# Abundant-protein-depleted blood plasma from women with breast cancer who later had a pathological complete response to neoadjuvant chemotherapy (human) [1-199 of 398]

Blood plasma was drawn at diagnosis, before any treatment, from women with non-metastatic breast cancer of several subtypes who then received chemotherapy before surgery. This set covers those whose surgical specimen showed no residual invasive cancer, a pathological complete response. The 14 most abundant plasma proteins were removed on an immunoaffinity column before digestion and label-free LC-MS/MS, so that less abundant proteins could be detected.

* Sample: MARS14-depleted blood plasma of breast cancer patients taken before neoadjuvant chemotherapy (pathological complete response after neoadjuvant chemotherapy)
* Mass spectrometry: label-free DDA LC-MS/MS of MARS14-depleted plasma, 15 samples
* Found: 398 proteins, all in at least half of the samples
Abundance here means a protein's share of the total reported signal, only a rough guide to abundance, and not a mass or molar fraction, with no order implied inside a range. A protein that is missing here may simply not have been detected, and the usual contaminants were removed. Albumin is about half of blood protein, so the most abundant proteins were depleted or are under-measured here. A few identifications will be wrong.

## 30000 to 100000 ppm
* A2M, Alpha-2-macroglobulin
* APOA1, Apolipoprotein A-I
* APOB, Apolipoprotein B-100
* C3, Complement C3
* C4A, Complement C4-A
* CFH, Complement factor H
* HP, Haptoglobin
* HPX, Hemopexin

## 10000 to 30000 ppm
* A1BG, Alpha-1B-glycoprotein
* AHSG, Alpha-2-HS-glycoprotein
* AMBP, Protein AMBP
* APOA4, Apolipoprotein A-IV
* CP, Ceruloplasmin
* F2, Prothrombin
* FN1, Fibronectin
* GC, Vitamin D-binding protein
* IGHA1, Immunoglobulin heavy constant alpha 1
* ITIH1, Inter-alpha-trypsin inhibitor heavy chain H1
* ITIH2, Inter-alpha-trypsin inhibitor heavy chain H2
* ITIH4, Inter-alpha-trypsin inhibitor heavy chain H4
* KNG1, Kininogen-1
* PLG, Plasminogen
* SERPINA3, Alpha-1-antichymotrypsin
* SERPINC1, Antithrombin-III
* SERPING1, Plasma protease C1 inhibitor

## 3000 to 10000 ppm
* AFM, Afamin
* AGT, Angiotensinogen
* APOE, Apolipoprotein E
* APOH, Beta-2-glycoprotein 1
* AZGP1, Zinc-alpha-2-glycoprotein
* C4BPA, C4b-binding protein alpha chain
* C5, Complement C5
* CFB, Complement factor B
* CLU, Clusterin
* GSN, Gelsolin
* HRG, Histidine-rich glycoprotein
* IGHG3, Immunoglobulin heavy constant gamma 3
* IGHM, Immunoglobulin heavy constant mu
* IGKC, Immunoglobulin kappa constant
* SERPINA1, Alpha-1-antitrypsin
* SERPIND1, Heparin cofactor 2
* SERPINF2, Alpha-2-antiplasmin
* VTN, Vitronectin

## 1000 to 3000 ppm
* APCS, Serum amyloid P-component
* APOC3, Apolipoprotein C-III
* C1QB, Complement C1q subcomponent subunit B
* C1QC, Complement C1q subcomponent subunit C
* C1R, Complement C1r subcomponent
* C1S, Complement C1s subcomponent
* C2, Complement C2
* C4B, Complement C4-B
* C6, Complement component C6
* C7, Complement component C7
* C8A, Complement component C8 alpha chain
* C8B, Complement component C8 beta chain
* C8G, Complement component C8 gamma chain
* C9, Complement component C9
* CFI, Complement factor I
* CPN2, Carboxypeptidase N subunit 2
* HBB, Hemoglobin subunit beta
* IGFALS, Insulin-like growth factor-binding protein complex acid labile subunit
* IGHA2, Immunoglobulin heavy constant alpha 2
* IGLC2, Immunoglobulin lambda constant 2
* IGLL5, Immunoglobulin lambda-like polypeptide 5
* ITIH3, Inter-alpha-trypsin inhibitor heavy chain H3
* KLKB1, Plasma kallikrein
* LUM, Lumican
* PGLYRP2, N-acetylmuramoyl-L-alanine amidase
* PROS1, Vitamin K-dependent protein S
* RBP4, Retinol-binding protein 4
* SERPINA4, Kallistatin
* SERPINA6, Corticosteroid-binding globulin
* SERPINA7, Thyroxine-binding globulin
* SERPINF1, Pigment epithelium-derived factor

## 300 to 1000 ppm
* APOC1, Apolipoprotein C-I
* APOD, Apolipoprotein D
* APOL1, Apolipoprotein L1
* APOM, Apolipoprotein M
* ATRN, Attractin
* CD5L, CD5 antigen-like
* CLEC3B, Tetranectin
* CNDP1, Beta-Ala-His dipeptidase
* CPB2, Carboxypeptidase B2
* CST3, Cystatin-C
* ECM1, Extracellular matrix protein 1
* F10, Coagulation factor X
* F12, Coagulation factor XII
* F13B, Coagulation factor XIII B chain
* F5, Coagulation factor V
* F9, Coagulation factor IX
* FCN3, Ficolin-3
* FETUB, Fetuin-B
* GPLD1, Phosphatidylinositol-glycan-specific phospholipase D
* GPX3, Glutathione peroxidase 3
* HABP2, Factor VII-activating protease
* HGFAC, Hepatocyte growth factor activator serine protease
* HPR, Haptoglobin-related protein
* IGHD, Immunoglobulin heavy constant delta
* JCHAIN, Immunoglobulin J chain
* LRG1, Leucine-rich alpha-2-glycoprotein
* MST1, Hepatocyte growth factor-like protein
* PON1, Serum paraoxonase/arylesterase 1
* PROC, Vitamin K-dependent protein C
* PZP, Pregnancy zone protein
* QSOX1, Sulfhydryl oxidase 1
* SAA4, Serum amyloid A-4 protein
* SERPINA5, Plasma serine protease inhibitor
* TTR, Transthyretin
* VWF, von Willebrand factor

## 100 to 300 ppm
* ACTB, Actin, cytoplasmic 1
* ALB, Albumin
* APOC2, Apolipoprotein C-II
* BCHE, Cholinesterase
* BTD, Biotinidase
* C1RL, Complement C1r subcomponent-like protein
* C4BPB, C4b-binding protein beta chain
* CD14, Monocyte differentiation antigen CD14
* CDH5, Cadherin-5
* CFD, Complement factor D
* CFHR1, Complement factor H-related protein 1
* CFHR2, Complement factor H-related protein 2
* CFHR5, Complement factor H-related protein 5
* CFP, Properdin
* CPN1, Carboxypeptidase N catalytic chain
* CRTAC1, Cartilage acidic protein 1
* DBH, Dopamine beta-hydroxylase
* F11, Coagulation factor XI
* F13A1, Coagulation factor XIII A chain
* FBLN1, Fibulin-1
* FCGBP, IgGFc-binding protein
* FGB, Fibrinogen beta chain
* GGH, Gamma-glutamyl hydrolase
* HBA1, Hemoglobin subunit alpha
* IGFBP3, Insulin-like growth factor-binding protein 3
* IGHV1-18, Immunoglobulin heavy variable 1-18
* IGHV3-7, Immunoglobulin heavy variable 3-7
* IGHV4-34, Immunoglobulin heavy variable 4-34
* IGKV3-20, Immunoglobulin kappa variable 3-20
* IGLV1-47, Immunoglobulin lambda variable 1-47
* LBP, Lipopolysaccharide-binding protein
* LCAT, Phosphatidylcholine-sterol acyltransferase
* LCP1, Plastin-2
* MAN1A1, Mannosyl-oligosaccharide 1,2-alpha-mannosidase IA
* MASP1, Mannan-binding lectin serine protease 1
* MASP2, Mannan-binding lectin serine protease 2
* PCOLCE, Procollagen C-endopeptidase enhancer 1
* PCYOX1, Prenylcysteine oxidase 1
* PFN1, Profilin-1
* PLTP, Phospholipid transfer protein
* POSTN, Periostin
* PRG4, Proteoglycan 4
* PROZ, Vitamin K-dependent protein Z
* SELENOP, Selenoprotein P
* SERPINA10, Protein Z-dependent protease inhibitor
* SHBG, Sex hormone-binding globulin
* TGFBI, Transforming growth factor-beta-induced protein ig-h3
* THBS1, Thrombospondin-1
* TNXB, Tenascin-X

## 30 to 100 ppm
* ACTC1, Actin, alpha cardiac muscle 1
* ADAMTS13, A disintegrin and metalloproteinase with thrombospondin motifs 13
* APMAP, Adipocyte plasma membrane-associated protein
* APOA2, Apolipoprotein A-II
* APOC4, Apolipoprotein C-IV
* CA1, Carbonic anhydrase 1
* CD44, CD44 antigen
* COMP, Cartilage oligomeric matrix protein
* EFEMP1, EGF-containing fibulin-like extracellular matrix protein 1
* FERMT3, Fermitin family homolog 3
* FGA, Fibrinogen alpha chain
* FGG, Fibrinogen gamma chain
* FLNA, Filamin-A
* GP1BA, Platelet glycoprotein Ib alpha chain
* HSP90B1, Endoplasmin
* HSPA5, Endoplasmic reticulum chaperone BiP
* HSPG2, Basement membrane-specific heparan sulfate proteoglycan core protein
* ICOSLG, ICOS ligand
* IGF2, Insulin-like growth factor 2
* IGHG2, Immunoglobulin heavy constant gamma 2
* IGHV5-51, Immunoglobulin heavy variable 5-51
* IGHV6-1, Immunoglobulin heavy variable 6-1
* IGKV2-40, Immunoglobulin kappa variable 2-40
* IGKV3D-15, Immunoglobulin kappa variable 3D-15
* IGKV4-1, Immunoglobulin kappa variable 4-1
* IGLV2-8, Immunoglobulin lambda variable 2-8
* IL1RAP, Interleukin-1 receptor accessory protein
* LDHB, L-lactate dehydrogenase B chain
* LGALS3BP, Galectin-3-binding protein
* LYVE1, Lymphatic vessel endothelial hyaluronic acid receptor 1
* MBL2, Mannose-binding protein C
* NCAM1, Neural cell adhesion molecule 1
* NRP1, Neuropilin-1
* PI16, Peptidase inhibitor 16
* PON3, Serum paraoxonase/lactonase 3
* PPBP, Platelet basic protein
* PTPRJ, Receptor-type tyrosine-protein phosphatase eta
* SELL, L-selectin
* TF, Serotransferrin
* VASN, Vasorin
* VCAM1, Vascular cell adhesion protein 1

Values are each protein's share of the summed signal, not absolute amounts. Several proteins that the depletion column targets, including alpha-2-macroglobulin, apolipoprotein A-I, complement C3 and haptoglobin, still rank near the top, so their positions reflect what was left after incomplete removal rather than their native plasma levels. Below them much of the list is made up of classic liver-secreted plasma proteins (apolipoproteins, complement components, coagulation factors and serpin protease inhibitors), alongside immunoglobulins.